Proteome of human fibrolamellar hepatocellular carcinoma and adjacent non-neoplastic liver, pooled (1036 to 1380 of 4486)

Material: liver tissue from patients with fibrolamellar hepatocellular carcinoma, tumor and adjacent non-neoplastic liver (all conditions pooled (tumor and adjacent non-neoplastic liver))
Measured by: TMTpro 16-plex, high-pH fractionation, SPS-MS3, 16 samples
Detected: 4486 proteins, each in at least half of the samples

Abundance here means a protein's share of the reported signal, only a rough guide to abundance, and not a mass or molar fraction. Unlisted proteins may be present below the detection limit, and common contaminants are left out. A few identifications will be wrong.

gene name	protein	abundance (%)
HNRNPH1	Heterogeneous nuclear ribonucleoprotein H	0.02
MAPRE1	Microtubule-associated protein RP/EB family member 1	0.02
PNPO	Pyridoxine-5'-phosphate oxidase	0.02
FBLN1	Fibulin-1	0.02
TJP1	Tight junction protein 1	0.02
APOD	Apolipoprotein D	0.02
PSMD6	26S proteasome non-ATPase regulatory subunit 6	0.019
EIF3M	Eukaryotic translation initiation factor 3 subunit M	0.019
DHRS1	Dehydrogenase/reductase SDR family member 1	0.019
CRIP1	Cysteine-rich protein 1	0.019
TIMM13	Mitochondrial import inner membrane translocase subunit Tim13	0.019
PEPD	Xaa-Pro dipeptidase	0.019
MOGS	Mannosyl-oligosaccharide glucosidase	0.019
MTCH2	Mitochondrial carrier homolog 2	0.019
GSTZ1	Maleylacetoacetate isomerase	0.019
BLMH	Bleomycin hydrolase	0.019
SERBP1	SERPINE1 mRNA-binding protein 1	0.019
SYNE2	Nesprin-2	0.019
PSMD7	26S proteasome non-ATPase regulatory subunit 7	0.019
TMT1A	Thiol S-methyltransferase TMT1A	0.019
PTGES3	Prostaglandin E synthase 3	0.019
RPL32	Large ribosomal subunit protein eL32	0.019
CACYBP	Calcyclin-binding protein	0.019
UQCRFS1/UQCRFS1P1	Cytochrome b-c1 complex subunit Rieske, mitochondrial	0.019
HCLS1	Hematopoietic lineage cell-specific protein	0.019
FLOT2	Flotillin-2	0.019
PTPN11	Tyrosine-protein phosphatase non-receptor type 11	0.019
LYPLAL1	Lysophospholipase-like protein 1	0.019
PHKB	Phosphorylase b kinase regulatory subunit beta	0.019
ANXA11	Annexin A11	0.019
UBQLN1	Ubiquilin-1	0.019
DNAJC13	DnaJ homolog subfamily C member 13	0.019
RPL15	Large ribosomal subunit protein eL15	0.019
PDHB	Pyruvate dehydrogenase E1 component subunit beta, mitochondrial	0.019
TMED5	Transmembrane emp24 domain-containing protein 5	0.019
POSTN	Periostin	0.019
ATP6V1E1	V-type proton ATPase subunit E 1	0.019
EIF5A/EIF5AL1/EIF5A2	Eukaryotic translation initiation factor 5A-1	0.019
RABGGTA	Geranylgeranyl transferase type-2 subunit alpha	0.019
SERPINF1	Pigment epithelium-derived factor	0.019
MX1	Interferon-induced GTP-binding protein Mx1	0.019
HEXA	Beta-hexosaminidase subunit alpha	0.018
EIF4A2	Eukaryotic initiation factor 4A-II	0.018
PLAA	Phospholipase A-2-activating protein	0.018
SUMO2/SUMO4/SUMO3	Small ubiquitin-related modifier 2	0.018
PITPNA	Phosphatidylinositol transfer protein alpha isoform	0.018
TTC38	Tetratricopeptide repeat protein 38	0.018
DNAJA1	DnaJ homolog subfamily A member 1	0.018
RPS18	Small ribosomal subunit protein uS13	0.018
ACTR1A	Alpha-centractin	0.018
HNRNPF	Heterogeneous nuclear ribonucleoprotein F	0.018
PCBD1	Pterin-4-alpha-carbinolamine dehydratase	0.018
CCAR2	Cell cycle and apoptosis regulator protein 2	0.018
OGDHL	2-oxoglutarate dehydrogenase-like, mitochondrial	0.018
RPS6KA3	Ribosomal protein S6 kinase alpha-3	0.018
MMAA	Methylmalonic aciduria type A protein, mitochondrial	0.018
KLC1	Kinesin light chain 1	0.018
LUC7L2	Putative RNA-binding protein Luc7-like 2	0.018
PSMB5	Proteasome subunit beta type-5	0.018
LAMC1	Laminin subunit gamma-1	0.018
EHD4	EH domain-containing protein 4	0.018
ETF1	Eukaryotic peptide chain release factor subunit 1	0.018
A1BG	Alpha-1B-glycoprotein	0.018
BPNT1	3'(2'),5'-bisphosphate nucleotidase 1	0.018
RPA1	Replication protein A 70 kDa DNA-binding subunit	0.018
GOLGB1	Golgin subfamily B member 1	0.018
TXNL1	Thioredoxin-like protein 1	0.018
ISG15	Ubiquitin-like protein ISG15	0.018
S100A11	Protein S100-A11	0.018
SKIC3	Superkiller complex protein 3	0.018
NDUFS6	NADH dehydrogenase [ubiquinone] iron-sulfur protein 6, mitochondrial	0.018
CAPRIN1	Caprin-1	0.018
DCPS	m7GpppX diphosphatase	0.018
GRPEL1	GrpE protein homolog 1, mitochondrial	0.018
PRKAG1	5'-AMP-activated protein kinase subunit gamma-1	0.018
AHSA1	Activator of 90 kDa heat shock protein ATPase homolog 1	0.018
SPTBN2	Spectrin beta chain, non-erythrocytic 2	0.018
MCTS1/MCTS2	Malignant T-cell-amplified sequence 1	0.018
SRI	Sorcin	0.018
RECQL	ATP-dependent DNA helicase Q1	0.018
LGALS3BP	Galectin-3-binding protein	0.018
PPP5C	Serine/threonine-protein phosphatase 5	0.018
RPL27A	Large ribosomal subunit protein uL15	0.018
CLUH	Clustered mitochondria protein homolog	0.018
AP3B1	AP-3 complex subunit beta-1	0.018
FLII	Protein flightless-1 homolog	0.017
TPP1	Tripeptidyl-peptidase 1	0.017
ARF4	ADP-ribosylation factor 4	0.017
GAMT	Guanidinoacetate N-methyltransferase	0.017
ECHDC2	Enoyl-CoA hydratase domain-containing protein 2, mitochondrial	0.017
CDK5RAP3	CDK5 regulatory subunit-associated protein 3	0.017
ATP6V1C1	V-type proton ATPase subunit C 1	0.017
DRG1	Developmentally-regulated GTP-binding protein 1	0.017
PURA	Transcriptional activator protein Pur-alpha	0.017
NARS1	Asparagine--tRNA ligase, cytoplasmic	0.017
COL18A1	Collagen alpha-1(XVIII) chain	0.017
ACSF2	Medium-chain acyl-CoA ligase ACSF2, mitochondrial	0.017
PSMC1	26S proteasome regulatory subunit 4	0.017
MPI	Mannose-6-phosphate isomerase	0.017
DPYD	Dihydropyrimidine dehydrogenase [NADP(+)]	0.017
CSRP1	Cysteine and glycine-rich protein 1	0.017
OAS2	2'-5'-oligoadenylate synthase 2	0.017
GFM1	Elongation factor G, mitochondrial	0.017
CYRIB	CYFIP-related Rac1 interactor B	0.017
MMAB	Corrinoid adenosyltransferase MMAB	0.017
PPP6C	Serine/threonine-protein phosphatase 6 catalytic subunit	0.017
AP3D1	AP-3 complex subunit delta-1	0.017
LRRC59	Leucine-rich repeat-containing protein 59	0.017
NES	Nestin	0.017
GPHN	Gephyrin	0.017
HACD3	Very-long-chain (3R)-3-hydroxyacyl-CoA dehydratase 3	0.017
PRXL2A	Peroxiredoxin-like 2A	0.017
AGPS	Alkyldihydroxyacetonephosphate synthase, peroxisomal	0.017
HLA-DRA	HLA class II histocompatibility antigen, DR alpha chain	0.017
CBR4	3-oxoacyl-[acyl-carrier-protein] reductase	0.017
IGHG2	Immunoglobulin heavy constant gamma 2	0.017
ITIH1	Inter-alpha-trypsin inhibitor heavy chain H1	0.017
SSRP1	FACT complex subunit SSRP1	0.017
CROT	Peroxisomal carnitine O-octanoyltransferase	0.017
HNRNPDL	Heterogeneous nuclear ribonucleoprotein D-like	0.017
SCLY	Selenocysteine lyase	0.017
COMT	Catechol O-methyltransferase	0.017
SIAE	Sialate O-acetylesterase	0.017
PSMD8	26S proteasome non-ATPase regulatory subunit 8	0.017
CHKB	Choline/ethanolamine kinase	0.017
RPS15A	Small ribosomal subunit protein uS8	0.017
ADI1	Acireductone dioxygenase	0.016
CNN2	Calponin-2	0.016
CGNL1	Cingulin-like protein 1	0.016
S100A9	Protein S100-A9	0.016
SF3A1	Splicing factor 3A subunit 1	0.016
CNP	2',3'-cyclic-nucleotide 3'-phosphodiesterase	0.016
AFG3L2	Mitochondrial inner membrane m-AAA protease component AFG3L2	0.016
TMT1B	Thiol S-methyltransferase TMT1B	0.016
DYNC1LI2	Cytoplasmic dynein 1 light intermediate chain 2	0.016
FKBP3	Peptidyl-prolyl cis-trans isomerase FKBP3	0.016
KLKB1	Plasma kallikrein	0.016
UGT2B15	UDP-glucuronosyltransferase 2B15	0.016
AGRN	Agrin	0.016
ABHD10	Palmitoyl-protein thioesterase ABHD10, mitochondrial	0.016
GTF2I	General transcription factor II-I	0.016
EFEMP1	EGF-containing fibulin-like extracellular matrix protein 1	0.016
SORBS2	Sorbin and SH3 domain-containing protein 2	0.016
HSD17B8	(3R)-3-hydroxyacyl-CoA dehydrogenase	0.016
SNX3	Sorting nexin-3	0.016
RUVBL1	RuvB-like 1	0.016
NDUFB10	NADH dehydrogenase [ubiquinone] 1 beta subcomplex subunit 10	0.016
HACL1	2-hydroxyacyl-CoA lyase 1	0.016
MBNL1	Muscleblind-like protein 1	0.016
HPRT1	Hypoxanthine-guanine phosphoribosyltransferase	0.016
MAN2A1	Alpha-mannosidase 2	0.016
TRMT10C	tRNA methyltransferase 10 homolog C	0.016
LAMB1	Laminin subunit beta-1	0.016
BRCA2	Breast cancer type 2 susceptibility protein	0.016
SSR1	Translocon-associated protein subunit alpha	0.016
HEXB	Beta-hexosaminidase subunit beta	0.016
USP14	Ubiquitin carboxyl-terminal hydrolase 14	0.016
HK1	Hexokinase-1	0.016
EEF1B2	Elongation factor 1-beta	0.016
ALAD	Delta-aminolevulinic acid dehydratase	0.016
TMED9	Transmembrane emp24 domain-containing protein 9	0.016
LPP	Lipoma-preferred partner	0.016
TARDBP	TAR DNA-binding protein 43	0.016
RTCA	RNA 3'-terminal phosphate cyclase	0.016
NAPRT	Nicotinate phosphoribosyltransferase	0.016
DNAJC8	DnaJ homolog subfamily C member 8	0.016
ITGB1	Integrin beta-1	0.016
NAE1	NEDD8-activating enzyme E1 regulatory subunit	0.016
ACAD9	Complex I assembly factor ACAD9, mitochondrial	0.016
PSMB7	Proteasome subunit beta type-7	0.016
GMDS	GDP-mannose 4,6 dehydratase	0.016
PLS1	Plastin-1	0.016
PLPBP	Pyridoxal phosphate homeostasis protein	0.016
COL12A1	Collagen alpha-1(XII) chain	0.016
NUTF2	Nuclear transport factor 2	0.016
TNPO1	Transportin-1	0.016
SORBS1	Sorbin and SH3 domain-containing protein 1	0.015
SNX1	Sorting nexin-1	0.015
UGT1A9/UGT1A8	UDP-glucuronosyltransferase 1A9	0.015
HINT2	Adenosine 5'-monophosphoramidase HINT2	0.015
HTATIP2	Protein HTATIP2	0.015
GALNT2	Polypeptide N-acetylgalactosaminyltransferase 2	0.015
FAM120A	Constitutive coactivator of PPAR-gamma-like protein 1	0.015
TOMM40	Mitochondrial import receptor subunit TOM40 homolog	0.015
NDUFA5	NADH dehydrogenase [ubiquinone] 1 alpha subcomplex subunit 5	0.015
LRBA	Lipopolysaccharide-responsive and beige-like anchor protein	0.015
TUBA1C	Tubulin alpha-1C chain	0.015
ADD3	Gamma-adducin	0.015
PMM2	Phosphomannomutase 2	0.015
SEC24A	Protein transport protein Sec24A	0.015
TFRC	Transferrin receptor protein 1	0.015
RPS9	Small ribosomal subunit protein uS4	0.015
TOP1	DNA topoisomerase 1	0.015
F9	Coagulation factor IX	0.015
GIMAP4	GTPase IMAP family member 4	0.015
SLC12A7	Solute carrier family 12 member 7	0.015
DNM1L	Dynamin-1-like protein	0.015
EIF3H	Eukaryotic translation initiation factor 3 subunit H	0.015
NRDC	Nardilysin	0.015
EIF2S2	Eukaryotic translation initiation factor 2 subunit 2	0.015
AP1M1	AP-1 complex subunit mu-1	0.015
BCKDHB	2-oxoisovalerate dehydrogenase subunit beta, mitochondrial	0.015
PMPCB	Mitochondrial-processing peptidase subunit beta	0.015
ARPC4	Actin-related protein 2/3 complex subunit 4	0.015
STXBP2	Syntaxin-binding protein 2	0.015
AFM	Afamin	0.015
FARP1	FERM, ARHGEF and pleckstrin domain-containing protein 1	0.015
G3BP1	Ras GTPase-activating protein-binding protein 1	0.015
SEPTIN4	Septin-4	0.015
DAG1	Dystroglycan 1	0.015
NCKAP1	Nck-associated protein 1	0.015
CUL3	Cullin-3	0.015
VPS29	Vacuolar protein sorting-associated protein 29	0.015
MAGOHB/MAGOH	Protein mago nashi homolog 2	0.015
PACSIN2	Protein kinase C and casein kinase substrate in neurons protein 2	0.015
NUDT21	Cleavage and polyadenylation specificity factor subunit 5	0.015
RAC1/RAC3	Ras-related C3 botulinum toxin substrate 1	0.015
LHPP	Phospholysine phosphohistidine inorganic pyrophosphate phosphatase	0.015
DDX46	Probable ATP-dependent RNA helicase DDX46	0.015
TWF1	Twinfilin-1	0.015
DPP9	Dipeptidyl peptidase 9	0.015
MTAP	S-methyl-5'-thioadenosine phosphorylase	0.015
RPL17	Large ribosomal subunit protein uL22	0.015
EIF3J	Eukaryotic translation initiation factor 3 subunit J	0.015
RMDN2	Regulator of microtubule dynamics protein 2	0.015
CUL5	Cullin-5	0.015
TMED7	Transmembrane emp24 domain-containing protein 7	0.015
ATP6V0D1	V-type proton ATPase subunit d 1	0.015
APOOL	MICOS complex subunit MIC27	0.015
PTMS	Parathymosin	0.015
CPPED1	Serine/threonine-protein phosphatase CPPED1	0.015
CSDE1	Cold shock domain-containing protein E1	0.015
MCEE	Methylmalonyl-CoA epimerase, mitochondrial	0.015
RAP1GDS1	Rap1 GTPase-GDP dissociation stimulator 1	0.015
HSPE1	10 kDa heat shock protein, mitochondrial	0.015
FARSB	Phenylalanine--tRNA ligase beta subunit	0.014
NUDT5	ADP-sugar pyrophosphatase	0.014
SEC63	Translocation protein SEC63 homolog	0.014
GOLGA4	Golgin subfamily A member 4	0.014
SRSF7	Serine/arginine-rich splicing factor 7	0.014
RPL30	Large ribosomal subunit protein eL30	0.014
DNAJC3	DnaJ homolog subfamily C member 3	0.014
DLAT	Dihydrolipoyllysine-residue acetyltransferase component of pyruvate dehydrogenase complex, mitochondrial	0.014
ACSM3	Acyl-coenzyme A synthetase ACSM3, mitochondrial	0.014
UBE2D3/UBE2D2	Ubiquitin-conjugating enzyme E2 D3	0.014
VPS4B	Vacuolar protein sorting-associated protein 4B	0.014
ADHFE1	Hydroxyacid-oxoacid transhydrogenase, mitochondrial	0.014
KMO	Kynurenine 3-monooxygenase	0.014
LSP1	Lymphocyte-specific protein 1	0.014
BCAT2	Branched-chain-amino-acid aminotransferase, mitochondrial	0.014
UGT2B4	UDP-glucuronosyltransferase 2B4	0.014
BZW1	eIF5-mimic protein 2	0.014
RPL13A	Large ribosomal subunit protein uL13	0.014
PRPS2	Ribose-phosphate pyrophosphokinase 2	0.014
CDC42	Cell division control protein 42 homolog	0.014
LYPLA2	Acyl-protein thioesterase 2	0.014
PSMD14	26S proteasome non-ATPase regulatory subunit 14	0.014
ATP6V1B2	V-type proton ATPase subunit B, brain isoform	0.014
STARD10	START domain-containing protein 10	0.014
SCYL1	N-terminal kinase-like protein	0.014
TFR2	Transferrin receptor protein 2	0.014
APCS	Serum amyloid P-component	0.014
PRKAA1	5'-AMP-activated protein kinase catalytic subunit alpha-1	0.014
AADAT	Kynurenine/alpha-aminoadipate aminotransferase, mitochondrial	0.014
CAMK2D	Calcium/calmodulin-dependent protein kinase type II subunit delta	0.014
LRG1	Leucine-rich alpha-2-glycoprotein	0.014
PTRHD1	Putative peptidyl-tRNA hydrolase PTRHD1	0.014
SCPEP1	Retinoid-inducible serine carboxypeptidase	0.014
CLINT1	Clathrin interactor 1	0.014
CDC42BPB	Serine/threonine-protein kinase MRCK beta	0.014
VAPA	Vesicle-associated membrane protein-associated protein A	0.014
PUF60	Poly(U)-binding-splicing factor PUF60	0.014
MYO6	Unconventional myosin-VI	0.014
H2AZ2/H2AZ1	Histone H2A.V	0.014
TTLL12	Tubulin--tyrosine ligase-like protein 12	0.014
PLIN2	Perilipin-2	0.014
PARP9	Protein mono-ADP-ribosyltransferase PARP9	0.014
DBNL	Drebrin-like protein	0.014
SURF4	Surfeit locus protein 4	0.014
SF3B2	Splicing factor 3B subunit 2	0.014
DPP7	Dipeptidyl peptidase 2	0.014
MAP2K2	Dual specificity mitogen-activated protein kinase kinase 2	0.014
TOR1AIP1	Torsin-1A-interacting protein 1	0.014
LAMB2	Laminin subunit beta-2	0.014
CGN	Cingulin	0.014
CUL2	Cullin-2	0.014
AS3MT	Arsenite methyltransferase	0.014
LMO7	LIM domain only protein 7	0.014
XPNPEP1	Xaa-Pro aminopeptidase 1	0.014
DHRS7B	Dehydrogenase/reductase SDR family member 7B	0.014
FBL	rRNA 2'-O-methyltransferase fibrillarin	0.014
UQCRB	Cytochrome b-c1 complex subunit 7	0.014
UAP1	UDP-N-acetylhexosamine pyrophosphorylase	0.014
AKT2	RAC-beta serine/threonine-protein kinase	0.014
MYOF	Myoferlin	0.014
ACOT12	Acetyl-coenzyme A thioesterase	0.014
RBMX	RNA-binding motif protein, X chromosome	0.014
ENO3	Beta-enolase	0.014
RBM14	RNA-binding protein 14	0.013
ARMT1	Damage-control phosphatase ARMT1	0.013
C8A	Complement component C8 alpha chain	0.013
GFUS	GDP-L-fucose synthase	0.013
HSPA4L	Heat shock 70 kDa protein 4L	0.013
GNPDA1	Glucosamine-6-phosphate deaminase 1	0.013
GOLPH3	Golgi phosphoprotein 3	0.013
NSFL1C	NSFL1 cofactor p47	0.013
NLN	Neurolysin, mitochondrial	0.013
RBM25	RNA-binding protein 25	0.013
IPO7	Importin-7	0.013
RER1	Protein RER1	0.013
GMPS	GMP synthase [glutamine-hydrolyzing]	0.013
UGT2B10	UDP-glucuronosyltransferase 2B10	0.013
COQ5	2-methoxy-6-polyprenyl-1,4-benzoquinol methylase, mitochondrial	0.013
SDHC	Succinate dehydrogenase cytochrome b560 subunit, mitochondrial	0.013
LIMA1	LIM domain and actin-binding protein 1	0.013
ERH	Enhancer of rudimentary homolog	0.013
API5	Apoptosis inhibitor 5	0.013
EIF4B	Eukaryotic translation initiation factor 4B	0.013
PRKAR1A	cAMP-dependent protein kinase type I-alpha regulatory subunit	0.013
ELOB	Elongin-B	0.013
CPOX	Oxygen-dependent coproporphyrinogen-III oxidase, mitochondrial	0.013
PSMB4	Proteasome subunit beta type-4	0.013
LBP	Lipopolysaccharide-binding protein	0.013
RALY	RNA-binding protein Raly	0.013
GNE	Bifunctional UDP-N-acetylglucosamine 2-epimerase/N-acetylmannosamine kinase	0.013
EIF6	Eukaryotic translation initiation factor 6	0.013
EIF1	Eukaryotic translation initiation factor 1	0.013
RUVBL2	RuvB-like 2	0.013
SRPRA	Signal recognition particle receptor subunit alpha	0.013
EIF2A	Eukaryotic translation initiation factor 2A	0.013
HNRNPUL1	Heterogeneous nuclear ribonucleoprotein U-like protein 1	0.013
VASP	Vasodilator-stimulated phosphoprotein	0.013
HSD17B12	Very-long-chain 3-oxoacyl-CoA reductase	0.013
MTOR	Serine/threonine-protein kinase mTOR	0.013
NDUFB6	NADH dehydrogenase [ubiquinone] 1 beta subcomplex subunit 6	0.013
PRKCA	Protein kinase C alpha type	0.013
FDPS	Farnesyl pyrophosphate synthase	0.013
PNPT1	Polyribonucleotide nucleotidyltransferase 1, mitochondrial	0.013
PTPA	Serine/threonine-protein phosphatase 2A activator	0.013
DBI	Acyl-CoA-binding protein	0.013
MVK	Mevalonate kinase	0.013
CD163	Scavenger receptor cysteine-rich type 1 protein M130	0.013
IFI16	Gamma-interferon-inducible protein 16	0.013
EIF3D	Eukaryotic translation initiation factor 3 subunit D	0.013
TPD52L2	Tumor protein D54	0.013